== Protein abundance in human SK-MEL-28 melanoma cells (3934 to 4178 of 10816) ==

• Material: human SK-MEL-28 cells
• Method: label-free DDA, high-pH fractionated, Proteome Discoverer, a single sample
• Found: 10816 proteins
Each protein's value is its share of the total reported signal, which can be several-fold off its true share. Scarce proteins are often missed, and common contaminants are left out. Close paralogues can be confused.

3934. KIF16B, Kinesin-like protein KIF16B [Q96L93]; 28 ppm
3935. ZBTB40, Zinc finger and BTB domain-containing protein 40 [Q9NUA8]; 28 ppm
3936. Mgu, Uroporphyrinogen-III synthase [P10746]; 28 ppm
3937. MLYCD, Malonyl-CoA decarboxylase, mitochondrial [O95822]; 28 ppm
3938. GLDC, Glycine dehydrogenase (decarboxylating), mitochondrial [P23378]; 28 ppm
3939. BCL9, B-cell CLL/lymphoma 9 protein [O00512]; 28 ppm
3940. DHRS1, Dehydrogenase/reductase SDR family member 1 [Q96LJ7]; 28 ppm
3941. AKT3, RAC-gamma serine/threonine-protein kinase [Q9Y243]; 28 ppm
3942. DAAM1, Disheveled-associated activator of morphogenesis 1 [Q9Y4D1]; 28 ppm
3943. ZC2HC1A, Zinc finger C2HC domain-containing protein 1A [Q96GY0]; 28 ppm
3944. IKBKB, Inhibitor of nuclear factor kappa-B kinase subunit beta [O14920]; 28 ppm
3945. ERCC1, DNA excision repair protein ERCC-1 [P07992]; 28 ppm
3946. NGLY1, Peptide-N(4)-(N-acetyl-beta-glucosaminyl)asparagine amidase [Q96IV0]; 28 ppm
3947. TGS1, Trimethylguanosine synthase [Q96RS0]; 28 ppm
3948. NISCH, Nischarin [Q9Y2I1]; 28 ppm
3949. ITPKC, Inositol-trisphosphate 3-kinase C [Q96DU7]; 28 ppm
3950. PLCB1, 1-phosphatidylinositol 4,5-bisphosphate phosphodiesterase beta-1 [Q9NQ66]; 28 ppm
3951. SRP19, Signal recognition particle 19 kDa protein [P09132]; 28 ppm
3952. ACOT8, Acyl-coenzyme A thioesterase 8 [O14734]; 28 ppm
3953. RCC1L, RCC1-like G exchanging factor-like protein [Q96I51]; 28 ppm
3954. DCK, Deoxycytidine kinase [P27707]; 28 ppm
3955. CBS, Cystathionine beta-synthase-like protein [P0DN79]; 28 ppm
3956. ST3GAL4, CMP-N-acetylneuraminate-beta-galactosamide-alpha-2,3-sialyltransferase 4 [Q11206]; 27 ppm
3957. SGPL1, Sphingosine-1-phosphate lyase 1 [O95470]; 27 ppm
3958. RARS2, Probable arginine--tRNA ligase, mitochondrial [Q5T160]; 27 ppm
3959. NAV2, Neuron navigator 2 [Q8IVL1]; 27 ppm
3960. PARP10, Protein mono-ADP-ribosyltransferase PARP10 [Q53GL7]; 27 ppm
3961. MIEN1, Migration and invasion enhancer 1 [Q9BRT3]; 27 ppm
3962. MIA2, Melanoma inhibitory activity protein 2 [Q96PC5]; 27 ppm
3963. DPH5, Diphthine methyl ester synthase [Q9H2P9]; 27 ppm
3964. GNPAT, Dihydroxyacetone phosphate acyltransferase [O15228]; 27 ppm
3965. AKT1, RAC-alpha serine/threonine-protein kinase [P31749]; 27 ppm
3966. CTNNAL1, Alpha-catulin [Q9UBT7]; 27 ppm
3967. GPCPD1, Glycerophosphocholine phosphodiesterase GPCPD1 [Q9NPB8]; 27 ppm
3968. MRPS15, Small ribosomal subunit protein uS15m [P82914]; 27 ppm
3969. MRPS11, Small ribosomal subunit protein uS11m [P82912]; 27 ppm
3970. MRPL50, Large ribosomal subunit protein mL50 [Q8N5N7]; 27 ppm
3971. ORC1, Origin recognition complex subunit 1 [Q13415]; 27 ppm
3972. MKRN2, E3 ubiquitin-protein ligase makorin-2 [Q9H000]; 27 ppm
3973. S100A1, Protein S100-A1 [P23297]; 27 ppm
3974. HMCES, Abasic site processing protein HMCES [Q96FZ2]; 27 ppm
3975. NFAT5, Nuclear factor of activated T-cells 5 [O94916]; 27 ppm
3976. EXOSC5, Exosome complex component RRP46 [Q9NQT4]; 27 ppm
3977. IQGAP3, Ras GTPase-activating-like protein IQGAP3 [Q86VI3]; 27 ppm
3978. FMNL2, Formin-like protein 2 [Q96PY5]; 27 ppm
3979. RNF113A, E3 ubiquitin-protein ligase RNF113A [O15541]; 27 ppm
3980. COG6, Conserved oligomeric Golgi complex subunit 6 [Q9Y2V7]; 27 ppm
3981. NUDT2, Bis(5'-nucleosyl)-tetraphosphatase [asymmetrical] [P50583]; 27 ppm
3982. MKLN1, Muskelin [Q9UL63]; 27 ppm
3983. EIF4EBP1, Eukaryotic translation initiation factor 4E-binding protein 1 [Q13541]; 27 ppm
3984. OXR1, Oxidation resistance protein 1 [Q8N573]; 27 ppm
3985. HINT3, Adenosine 5'-monophosphoramidase HINT3 [Q9NQE9]; 27 ppm
3986. ELMO2, Engulfment and cell motility protein 2 [Q96JJ3]; 27 ppm
3987. BOLA3, BolA-like protein 3 [Q53S33]; 27 ppm
3988. BLTP3B, Bridge-like lipid transfer protein family member 3B [A0JNW5]; 27 ppm
3989. NIPSNAP3A, Protein NipSnap homolog 3A [Q9UFN0]; 27 ppm
3990. KATNB1, Katanin p80 WD40 repeat-containing subunit B1 [Q9BVA0]; 27 ppm
3991. SIL1, Nucleotide exchange factor SIL1 [Q9H173]; 27 ppm
3992. PTPN14, Tyrosine-protein phosphatase non-receptor type 14 [Q15678]; 27 ppm
3993. FIBP, Acidic fibroblast growth factor intracellular-binding protein [O43427]; 27 ppm
3994. YTHDF3, YTH domain-containing family protein 3 [Q7Z739]; 27 ppm
3995. TACC3, Transforming acidic coiled-coil-containing protein 3 [Q9Y6A5]; 27 ppm
3996. GATD1, Glutamine amidotransferase-like class 1 domain-containing protein 1 [Q8NB37]; 27 ppm
3997. CGGBP1, CGG triplet repeat-binding protein 1 [Q9UFW8]; 27 ppm
3998. GFUS, GDP-L-fucose synthase [Q13630]; 27 ppm
3999. PCID2, PCI domain-containing protein 2 [Q5JVF3]; 27 ppm
4000. EPS8L2, Epidermal growth factor receptor kinase substrate 8-like protein 2 [Q9H6S3]; 27 ppm
4001. PRPF39, Pre-mRNA-processing factor 39 [Q86UA1]; 27 ppm
4002. WAC, WW domain-containing adapter protein with coiled-coil [Q9BTA9]; 27 ppm
4003. MAP2, Microtubule-associated protein 2 [P11137]; 27 ppm
4004. PLK1, Serine/threonine-protein kinase PLK1 [P53350]; 27 ppm
4005. VMA12, Vacuolar ATPase assembly protein VMA12 [Q8N511]; 27 ppm
4006. PRPF38A, Pre-mRNA-splicing factor 38A [Q8NAV1]; 27 ppm
4007. OPTN, Optineurin [Q96CV9]; 27 ppm
4008. RPUSD2, Pseudouridylate synthase RPUSD2 [Q8IZ73]; 27 ppm
4009. MINDY3, Ubiquitin carboxyl-terminal hydrolase MINDY-3 [Q9H8M7]; 27 ppm
4010. NRBP1, Nuclear receptor-binding protein [Q9UHY1]; 27 ppm
4011. SLC25A20, Mitochondrial carnitine/acylcarnitine carrier protein [O43772]; 27 ppm
4012. CRTC1, CREB-regulated transcription coactivator 1 [Q6UUV9]; 27 ppm
4013. MCU, Calcium uniporter protein, mitochondrial [Q8NE86]; 27 ppm
4014. RASA2, Ras GTPase-activating protein 2 [Q15283]; 27 ppm
4015. KIF22, Kinesin-like protein KIF22 [Q14807]; 27 ppm
4016. LYST, Lysosomal-trafficking regulator [Q99698]; 27 ppm
4017. TNIP1, TNFAIP3-interacting protein 1 [Q15025]; 27 ppm
4018. CD82, CD82 antigen [P27701]; 27 ppm
4019. VIPAS39, Spermatogenesis-defective protein 39 homolog [Q9H9C1]; 27 ppm
4020. CAMSAP1, Calmodulin-regulated spectrin-associated protein 1 [Q5T5Y3]; 27 ppm
4021. CSNK1D, Casein kinase I isoform delta [P48730]; 26 ppm
4022. ARPP19, cAMP-regulated phosphoprotein 19 [P56211]; 26 ppm
4023. PRR14L, Protein PRR14L [Q5THK1]; 26 ppm
4024. RNF126, E3 ubiquitin-protein ligase RNF126 [Q9BV68]; 26 ppm
4025. NECTIN2, Nectin-2 [Q92692]; 26 ppm
4026. CBX8, Chromobox protein homolog 8 [Q9HC52]; 26 ppm
4027. TMEM131, Transmembrane protein 131 [Q92545]; 26 ppm
4028. USF2, Upstream stimulatory factor 2 [Q15853]; 26 ppm
4029. UBR7, Putative E3 ubiquitin-protein ligase UBR7 [Q8N806]; 26 ppm
4030. ITGB8, Integrin beta-8 [P26012]; 26 ppm
4031. ZMYM1, Zinc finger MYM-type protein 1 [Q5SVZ6]; 26 ppm
4032. TRIM27, Zinc finger protein RFP [P14373]; 26 ppm
4033. PECR, Peroxisomal trans-2-enoyl-CoA reductase [Q9BY49]; 26 ppm
4034. MRPS35, Small ribosomal subunit protein mS35 [P82673]; 26 ppm
4035. DHRS4, Dehydrogenase/reductase SDR family member 4 [Q9BTZ2]; 26 ppm
4036. WIPI1, WD repeat domain phosphoinositide-interacting protein 1 [Q5MNZ9]; 26 ppm
4037. ETNK1, Ethanolamine kinase 1 [Q9HBU6]; 26 ppm
4038. YRDC, Threonylcarbamoyl-AMP synthase [Q86U90]; 26 ppm
4039. SELENOO, Protein adenylyltransferase SelO, mitochondrial [Q9BVL4]; 26 ppm
4040. CCNH, Cyclin-H [P51946]; 26 ppm
4041. NPR2, Atrial natriuretic peptide receptor 2 [P20594]; 26 ppm
4042. UHRF2, E3 ubiquitin-protein ligase UHRF2 [Q96PU4]; 26 ppm
4043. CETN2, Centrin-2 [P41208]; 26 ppm
4044. SEPTIN8, Septin-8 [Q92599]; 26 ppm
4045. KGD4, Alpha-ketoglutarate dehydrogenase component 4 [P82909]; 26 ppm
4046. SBF2, Myotubularin-related protein 13 [Q86WG5]; 26 ppm
4047. LSM6, U6 snRNA-associated Sm-like protein LSm6 [P62312]; 26 ppm
4048. FDX1, Adrenodoxin, mitochondrial [P10109]; 26 ppm
4049. FMNL3, Formin-like protein 3 [Q8IVF7]; 26 ppm
4050. TMEM9B, Transmembrane protein 9B [Q9NQ34]; 26 ppm
4051. CEP350, Centrosome-associated protein 350 [Q5VT06]; 26 ppm
4052. TKFC, Triokinase/FMN cyclase [Q3LXA3]; 26 ppm
4053. AGPAT1, 1-acyl-sn-glycerol-3-phosphate acyltransferase alpha [Q99943]; 26 ppm
4054. GPAT4, Glycerol-3-phosphate acyltransferase 4 [Q86UL3]; 26 ppm
4055. NADK2, NAD kinase 2, mitochondrial [Q4G0N4]; 26 ppm
4056. FCHO2, F-BAR domain only protein 2 [Q0JRZ9]; 26 ppm
4057. WDR37, WD repeat-containing protein 37 [Q9Y2I8]; 26 ppm
4058. MUC5AC, Mucin-5AC [P98088]; 26 ppm
4059. PUS3, tRNA pseudouridine(38/39) synthase [Q9BZE2]; 26 ppm
4060. Q6ZSR9, Uncharacterized protein FLJ45252; 26 ppm
4061. L3HYPDH, Trans-3-hydroxy-L-proline dehydratase [Q96EM0]; 26 ppm
4062. GTF2H4, General transcription factor IIH subunit 4 [Q92759]; 26 ppm
4063. KLC4, Kinesin light chain 4 [Q9NSK0]; 26 ppm
4064. MSRA, Mitochondrial peptide methionine sulfoxide reductase [Q9UJ68]; 26 ppm
4065. SEPHS2, Selenide, water dikinase 2 [Q99611]; 26 ppm
4066. TGFBR1, TGF-beta receptor type-1 [P36897]; 26 ppm
4067. RPUSD3, Mitochondrial mRNA pseudouridine synthase RPUSD3 [Q6P087]; 26 ppm
4068. OSBPL1A, Oxysterol-binding protein-related protein 1 [Q9BXW6]; 26 ppm
4069. CRYZL1, Quinone oxidoreductase-like protein 1 [O95825]; 26 ppm
4070. TTC5, Tetratricopeptide repeat protein 5 [Q8N0Z6]; 26 ppm
4071. TTI1, TELO2-interacting protein 1 homolog [O43156]; 26 ppm
4072. ARHGEF7, Rho guanine nucleotide exchange factor 7 [Q14155]; 25 ppm
4073. CLPTM1L, Lipid scramblase CLPTM1L [Q96KA5]; 25 ppm
4074. ARID2, AT-rich interactive domain-containing protein 2 [Q68CP9]; 25 ppm
4075. PKD2, Polycystin-2 [Q13563]; 25 ppm
4076. MAFF, Transcription factor MafF [Q9ULX9]; 25 ppm
4077. SAAL1, Protein SAAL1 [Q96ER3]; 25 ppm
4078. CPVL, Probable serine carboxypeptidase CPVL [Q9H3G5]; 25 ppm
4079. ZNF346, Zinc finger protein 346 [Q9UL40]; 25 ppm
4080. SIPA1L3, Signal-induced proliferation-associated 1-like protein 3 [O60292]; 25 ppm
4081. GALT, Galactose-1-phosphate uridylyltransferase [P07902]; 25 ppm
4082. FOXK2, Forkhead box protein K2 [Q01167]; 25 ppm
4083. ZNHIT6, Box C/D snoRNA protein 1 [Q9NWK9]; 25 ppm
4084. UBN1, Ubinuclein-1 [Q9NPG3]; 25 ppm
4085. UBAC2, Ubiquitin-associated domain-containing protein 2 [Q8NBM4]; 25 ppm
4086. TMEM237, Transmembrane protein 237 [Q96Q45]; 25 ppm
4087. TEP1, Telomerase protein component 1 [Q99973]; 25 ppm
4088. ANKRD27, Ankyrin repeat domain-containing protein 27 [Q96NW4]; 25 ppm
4089. TMCC1, Transmembrane and coiled-coil domains protein 1 [O94876]; 25 ppm
4090. INTS6, Integrator complex subunit 6 [Q9UL03]; 25 ppm
4091. TMEM179B, Transmembrane protein 179B [Q7Z7N9]; 25 ppm
4092. MOXD1, DBH-like monooxygenase protein 1 [Q6UVY6]; 25 ppm
4093. SYNGR1, Synaptogyrin-1 [O43759]; 25 ppm
4094. ZMYM4, Zinc finger MYM-type protein 4 [Q5VZL5]; 25 ppm
4095. ULK3, Serine/threonine-protein kinase ULK3 [Q6PHR2]; 25 ppm
4096. RBM3, RNA-binding protein 3 [P98179]; 25 ppm
4097. DAPK3, Death-associated protein kinase 3 [O43293]; 25 ppm
4098. ASCC2, Activating signal cointegrator 1 complex subunit 2 [Q9H1I8]; 25 ppm
4099. DDAH2, Putative hydrolase DDAH2 [O95865]; 25 ppm
4100. RNF2, E3 ubiquitin-protein ligase RING2 [Q99496]; 25 ppm
4101. RREB1, Ras-responsive element-binding protein 1 [Q92766]; 25 ppm
4102. AGA, N(4)-(beta-N-acetylglucosaminyl)-L-asparaginase [P20933]; 25 ppm
4103. MRPL18, Large ribosomal subunit protein uL18m [Q9H0U6]; 25 ppm
4104. DNAJB4, DnaJ homolog subfamily B member 4 [Q9UDY4]; 25 ppm
4105. EFCAB14, EF-hand calcium-binding domain-containing protein 14 [O75071]; 25 ppm
4106. TRA2A, Transformer-2 protein homolog alpha [Q13595]; 25 ppm
4107. EDEM3, ER degradation-enhancing alpha-mannosidase-like protein 3 [Q9BZQ6]; 25 ppm
4108. SMN1, Survival motor neuron protein [Q16637]; 25 ppm
4109. AP1G2, AP-1 complex subunit gamma-like 2 [O75843]; 25 ppm
4110. ERCC4, DNA repair endonuclease XPF [Q92889]; 25 ppm
4111. UBR3, E3 ubiquitin-protein ligase UBR3 [Q6ZT12]; 25 ppm
4112. CDH2, Cadherin-2 [P19022]; 25 ppm
4113. ANKMY2, Ankyrin repeat and MYND domain-containing protein 2 [Q8IV38]; 25 ppm
4114. C2CD2, C2 domain-containing protein 2 [Q9Y426]; 25 ppm
4115. ZNF687, Zinc finger protein 687 [Q8N1G0]; 25 ppm
4116. ELL, RNA polymerase II elongation factor ELL [P55199]; 25 ppm
4117. GAA, Lysosomal alpha-glucosidase [P10253]; 25 ppm
4118. DUSP23, Dual specificity protein phosphatase 23 [Q9BVJ7]; 25 ppm
4119. ORC4, Origin recognition complex subunit 4 [O43929]; 25 ppm
4120. KNL1, Outer kinetochore KNL1 complex subunit KNL1 [Q8NG31]; 25 ppm
4121. SPATA20, Spermatogenesis-associated protein 20 [Q8TB22]; 25 ppm
4122. OTULIN, Ubiquitin thioesterase otulin [Q96BN8]; 25 ppm
4123. DSN1, Kinetochore-associated protein DSN1 homolog [Q9H410]; 25 ppm
4124. SDSL, Serine dehydratase-like [Q96GA7]; 25 ppm
4125. SLC9A6, Sodium/hydrogen exchanger 6 [Q92581]; 25 ppm
4126. OSGEP, tRNA N6-adenosine threonylcarbamoyltransferase [Q9NPF4]; 25 ppm
4127. CARD19, Caspase recruitment domain-containing protein 19 [Q96LW7]; 25 ppm
4128. MRPL20, Large ribosomal subunit protein bL20m [Q9BYC9]; 25 ppm
4129. DDX59, Probable ATP-dependent RNA helicase DDX59 [Q5T1V6]; 25 ppm
4130. HPS6, BLOC-2 complex member HPS6 [Q86YV9]; 25 ppm
4131. PFKFB4, 6-phosphofructo-2-kinase/fructose-2,6-bisphosphatase 4 [Q16877]; 25 ppm
4132. MEAK7, MTOR-associated protein MEAK7 [Q6P9B6]; 25 ppm
4133. IBA57, Iron-sulfur cluster assembly factor IBA57, mitochondrial [Q5T440]; 25 ppm
4134. CEP250, Centrosome-associated protein CEP250 [Q9BV73]; 25 ppm
4135. HAX1, HCLS1-associated protein X-1 [O00165]; 25 ppm
4136. CBX5, Chromobox protein homolog 5 [P45973]; 25 ppm
4137. MOB4, MOB-like protein phocein [Q9Y3A3]; 25 ppm
4138. CMSS1, Protein CMSS1 [Q9BQ75]; 25 ppm
4139. STX10, Syntaxin-10 [O60499]; 25 ppm
4140. OFD1, Centriole and centriolar satellite protein OFD1 [O75665]; 24 ppm
4141. DPY19L1, Protein C-mannosyl-transferase DPY19L1 [Q2PZI1]; 24 ppm
4142. C5orf24, UPF0461 protein C5orf24 [Q7Z6I8]; 24 ppm
4143. GRK2, Beta-adrenergic receptor kinase 1 [P25098]; 24 ppm
4144. NCBP3, Nuclear cap-binding protein subunit 3 [Q53F19]; 24 ppm
4145. TSPAN3, Tetraspanin-3 [O60637]; 24 ppm
4146. LIPA, Lysosomal acid lipase/cholesteryl ester hydrolase [P38571]; 24 ppm
4147. TMUB1, Transmembrane and ubiquitin-like domain-containing protein 1 [Q9BVT8]; 24 ppm
4148. RNF14, E3 ubiquitin-protein ligase RNF14 [Q9UBS8]; 24 ppm
4149. DNAJA4, DnaJ homolog subfamily A member 4 [Q8WW22]; 24 ppm
4150. ZNF670, Zinc finger protein 670 [Q9BS34]; 24 ppm
4151. OXA1L, Mitochondrial inner membrane protein OXA1L [Q15070]; 24 ppm
4152. TMEM59, Transmembrane protein 59 [Q9BXS4]; 24 ppm
4153. CCDC97, Coiled-coil domain-containing protein 97 [Q96F63]; 24 ppm
4154. WIPI2, WD repeat domain phosphoinositide-interacting protein 2 [Q9Y4P8]; 24 ppm
4155. TSPYL1, Testis-specific Y-encoded-like protein 1 [Q9H0U9]; 24 ppm
4156. GGT7, Glutathione hydrolase 7 [Q9UJ14]; 24 ppm
4157. GNB4, Guanine nucleotide-binding protein subunit beta-4 [Q9HAV0]; 24 ppm
4158. MINPP1, Multiple inositol polyphosphate phosphatase 1 [Q9UNW1]; 24 ppm
4159. TTYH3, Protein tweety homolog 3 [Q9C0H2]; 24 ppm
4160. CEMIP, Cell migration-inducing and hyaluronan-binding protein [Q8WUJ3]; 24 ppm
4161. TAF10, Transcription initiation factor TFIID subunit 10 [Q12962]; 24 ppm
4162. CLN5, Bis(monoacylglycero)phosphate synthase CLN5 [O75503]; 24 ppm
4163. LARP4B, La-related protein 4B [Q92615]; 24 ppm
4164. XIAP, E3 ubiquitin-protein ligase XIAP [P98170]; 24 ppm
4165. SCAF1, Splicing factor, arginine/serine-rich 19 [Q9H7N4]; 24 ppm
4166. TJAP1, Tight junction-associated protein 1 [Q5JTD0]; 24 ppm
4167. TXNL4A, Thioredoxin-like protein 4A [P83876]; 24 ppm
4168. PARG, Poly(ADP-ribose) glycohydrolase [Q86W56]; 24 ppm
4169. SCAF11, Protein SCAF11 [Q99590]; 24 ppm
4170. TESK2, Dual specificity testis-specific protein kinase 2 [Q96S53]; 24 ppm
4171. EPHB4, Ephrin type-B receptor 4 [P54760]; 24 ppm
4172. MRPL53, Large ribosomal subunit protein mL53 [Q96EL3]; 24 ppm
4173. PRCC, Proline-rich protein PRCC [Q92733]; 24 ppm
4174. SETD5, Histone-lysine N-methyltransferase SETD5 [Q9C0A6]; 24 ppm
4175. CEP135, Centrosomal protein of 135 kDa [Q66GS9]; 24 ppm
4176. NBEAL1, Neurobeachin-like protein 1 [Q6ZS30]; 24 ppm
4177. EXD2, Exonuclease 3'-5' domain-containing protein 2 [Q9NVH0]; 24 ppm
4178. KMT2D, Histone-lysine N-methyltransferase 2D [O14686]; 24 ppm